## GCH1 (GTP cyclohydrolase 1) in Homo sapiens

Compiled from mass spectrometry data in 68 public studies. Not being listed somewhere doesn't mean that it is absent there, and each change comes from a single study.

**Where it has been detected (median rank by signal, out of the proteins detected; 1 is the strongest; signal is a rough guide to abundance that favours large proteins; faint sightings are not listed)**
- pancreatic β-like cell spheroids — no. 470 of 2400 (1 study)
- pancreatic islets — no. 1500 of 6900 (1 study)
- NCI-H2030 cells — no. 1700 of 6200 (1 study)
- TT cells — no. 2000 of 8100 (1 study)
- macrophages — no. 1600 of 3600 (2 studies, 1200 to 1900)
- monocyte-derived macrophages — no. 1700 of 4300 (3 studies, 840 to 1800)
- pleura — no. 2100 of 5500 (1 study)
- pheochromocytoma cells — no. 1800 of 3600 (1 study)
- SK-N-BE(2) cells — no. 3000 of 7600 (1 study)
- iPSC-derived dopaminergic neurons — no. 3200 of 8800 (1 study)
- stem cell-derived islets — no. 2500 of 4700 (1 study)
- SH-SY5Y cells — no. 3200 of 7500 (7 studies, 2000 to 4700)
- NBL-S cells — no. 2400 of 3900 (1 study)
- NCI-H660 cells — no. 3700 of 9500 (1 study)
- iPSC-derived cortical neurons — no. 2700 of 4600 (1 study)
- pancreatic neuroendocrine neoplasm — no. 3300 of 7000 (1 study)
- KCNR cells — no. 4100 of 8700 (1 study)
- T-ALL cells — no. 3800 of 7500 (1 study)
- SW1463 cells — no. 4300 of 8600 (1 study)
- Mast97 cells — no. 4500 of 8700 (1 study)
- EOL-1 cells — no. 3700 of 5900 (1 study)
- jejunal enterocytes — no. 3800 of 6200 (1 study)
- Huh7 cells — no. 4200 of 7500 (4 studies, 2700 to 6200)
- Huh7 cells (Homo sapiens with MERS coronavirus) — no. 4200 of 6900 (1 study)
- liver — no. 4100 of 6200 (2 studies, 3700 to 4400)
- Jurkat cells — no. 4500 of 7500 (1 study)
- Merkel cell carcinoma xenograft tumor (Homo sapiens with Mus musculus) — no. 5500 of 11000 (1 study)
- BE(2)-C cells — no. 4600 of 7400 (1 study)
- CD8+ CAR-T cells — no. 4400 of 6400 (1 study)
- RC-K8 cells — no. 5000 of 7800 (1 study)
- CD4+ T cells — no. 4900 of 7700 (1 study)
- trophectoderm-like cells — no. 5400 of 8600 (1 study)
- lymphoma cell lines — no. 5600 of 9100 (1 study)
- prostate cancer cells — no. 5900 of 9600 (1 study)
- HEK293 cells — no. 5600 of 8100 (1 study)
- HCT116 cells — no. 5700 of 8300 (2 studies, 4000 to 7400)
- HepG2 cells — no. 5700 of 8200 (1 study)
- head and neck squamous cell carcinoma tumor — no. 6200 of 9200 (1 study)
- MAST109 cells — no. 6100 of 8700 (1 study)

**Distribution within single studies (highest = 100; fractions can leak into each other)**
- RPMI-8402 cells 100, TALL-104 cells 59, ALL-SIL cells 46, DND-41 cells 46, down to 697 cells 8
- TT cells 100, COR-L24 cells 1
- PLC/PRF/5 cells 100, HuH-1 cells 19, Huh7 cells 14, Hep3B cells 3, down to HuH-6 cells 1
- PLC/PRF/5 cells 100, HuH-1 cells 19, Huh7 cells 15, Hep3B cells 3, down to Huh-6 cells 1

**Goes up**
- interferon gamma vs untreated [cultured human brain endothelial cells]: quantified only in Brain IFNγ (n=3)
- interferon gamma vs untreated [cultured human cardiac endothelial cells]: quantified only in Cardiac IFNγ (n=3)
- 100 U interferon-beta vs vehicle at time point 7 [primary human CD4 T cells]: 3.1-fold (n=4)
- 1000 U interferon-beta vs vehicle at time point 7 [primary human CD4 T cells]: 2.9-fold (n=4)
- hypoxia (1% O2, 1 week) vs normoxia (21% O2) [human HEK293 wild-type cells]: 1.7-fold (n=3)
- interferon gamma vs untreated [cultured human umbilical vein endothelial cells]: quantified only in HUVEC IFNγ (n=3)
- IFNγ plus LPS (48 h) vs untreated [macrophages differentiated from human induced pluripotent stem cells]: quantified only in M1 IFNγ+LPS (n=3)
- IFNγ plus LPS vs IL-4 (48 h) [macrophages differentiated from human induced pluripotent stem cells]: quantified only in M1 IFNγ+LPS (n=3)
- LPS (6 h) vs unstimulated [human iPSC-derived macrophages (KOLF2 line) differentiated in culture]: 3.8-fold (n=3)
- LPS (24 h) vs unstimulated [human iPSC-derived macrophages (KOLF2 line) differentiated in culture]: 4.7-fold (n=3)
- day 7 of differentiation vs day 0 iPSCs [human Ff-I01 iPSCs differentiated into hepatocyte-like cells in 2D culture]: 2.5-fold (n=3)
- day 9 of differentiation vs day 0 iPSCs [human Ff-I01 iPSCs differentiated into hepatocyte-like cells in 2D culture]: 2.2-fold (n=3)
- day 13 of differentiation vs day 0 iPSCs [human Ff-I01 iPSCs differentiated into hepatocyte-like cells in 2D culture]: 2.1-fold (n=3)
- day 17 of differentiation vs day 0 iPSCs [human Ff-I01 iPSCs differentiated into hepatocyte-like cells in 2D culture]: 3.8-fold (n=2)
- day 21 of differentiation vs day 0 iPSCs [human Ff-I01 iPSCs differentiated into hepatocyte-like cells in 2D culture]: 5.6-fold (n=3)
- erdafitinib-resistant vs parental [human JMSU1 bladder cancer cells]: 1.6-fold (n=3)
- interferon gamma vs untreated [cultured human kidney endothelial cells]: quantified only in Kidney IFNγ (n=3)
- interferon gamma vs untreated [cultured human lung endothelial cells]: quantified only in Lung IFNγ (n=3)
- large cell carcinoma vs adenocarcinoma [early-stage non-small cell lung cancer tumours]: 1.6-fold (n=22)
- large cell neuroendocrine carcinoma vs adenocarcinoma [early-stage non-small cell lung cancer tumours]: 2.5-fold (n=10)
- long-term estrogen-deprived (LTED) vs parental, both serum-starved and unstimulated [human MCF7 breast cancer cells]: quantified only in LTED 0 min (n=3)
- long-term estrogen-deprived (LTED) cells in their own estrogen-free medium vs parental cells in normal medium [human MCF7 breast cancer cells]: 2-fold (n=3)
- tamoxifen-resistant (TAMR) cells with 4-hydroxytamoxifen vs parental cells in normal medium [human MCF7 breast cancer cells]: 1.8-fold (n=3)
- long-term estrogen deprivation vs parental regular medium [human MCF7 breast cancer cells]: 2.4-fold (n=3)
- M1 polarization (LPS + IFN-gamma) vs M2 polarization (IL-4 + IL-13) [in vitro polarized macrophages derived from blood monocytes of healthy donors]: 170-fold (n=3)
- retinoic acid then retinoic acid plus TPA in 10% FBS for 6 days vs undifferentiated [human SH-SY5Y neuroblastoma cells]: 4.6-fold (n=3)
- retinoic acid in 3% FBS for 6 days vs undifferentiated [human SH-SY5Y neuroblastoma cells]: 1.9-fold (n=3)
- retinoic acid then retinoic acid plus TPA in 3% FBS for 6 days vs undifferentiated [human SH-SY5Y neuroblastoma cells]: 4.9-fold (n=3)
- VZV infection (48 h) vs uninfected [human SK-N-BE2 neuroblastoma cells]: 2-fold (n=12)
- MVA infection with cytosine arabinoside (12 h) vs mock-infected (12 h) [PMA-differentiated human THP-1 macrophages]: 2-fold (n=2)
- heat-inactivated MVA (12 h) vs mock-infected (12 h) [PMA-differentiated human THP-1 macrophages]: 13-fold (n=2)

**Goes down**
- CB039 (24 h) vs DMSO [human HCT-116 colon cancer cells]: 1.6-fold (n=4)
- PHD2 and GSTP1 double knockout vs control [human HT29 colorectal cancer cells]: quantified only in Control (n=3)
- hepatocellular carcinoma tumor vs adjacent non-tumor tissue [liver tissue from patients with hepatocellular carcinoma]: 1.9-fold (n=124)
- M2a (M-CSF, then IL-4 and IL-13) vs M1 (GM-CSF, then LPS and IFN-γ) [primary human monocyte-derived macrophages differentiated in vitro from blood CD14+ monocytes]: quantified only in M1 (n=4)
- M2c (M-CSF, then IL-10) vs M1 (GM-CSF, then LPS and IFN-γ) [primary human monocyte-derived macrophages differentiated in vitro from blood CD14+ monocytes]: quantified only in M1 (n=4)
- compound T (48 h) vs DMSO [human NCI-H660 cells]: 2.2-fold (n=3)
- triciribine (24 h) vs DMSO (24 h) [human P12-ICHIKAWA T-cell acute lymphoblastic leukemia cells]: 1.3-fold (n=4)
- compound T (48 h) vs DMSO [human PC3 cells]: 1.8-fold (n=3)
- TBXT-inhibiting DARPin D4 vs control DARPin E3_5, both with IGFBP3 knockout [human UM-Chor1 chordoma cells expressing Cas9]: quantified only in IGFBP3 KO (n=3)

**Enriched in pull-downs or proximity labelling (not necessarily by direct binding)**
- anti-TOPBP1 pull-down vs control IgG pull-down [anti-TOPBP1 or control IgG pull-downs from human HEK293TN cells]: quantified only in TOPBP1 IP (n=9)

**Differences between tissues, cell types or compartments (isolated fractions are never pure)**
- nucleus vs cytosol, resting cells [Homo sapiens CD4+ T cells]: 3.1-fold lower (n=3)
- membrane/organelle fraction vs cytosol, resting cells [Homo sapiens CD4+ T cells]: 2.4-fold lower (n=3)
- islets vs exocrine tissue, non-pregnant [Homo sapiens]: 6.6-fold higher (n=6)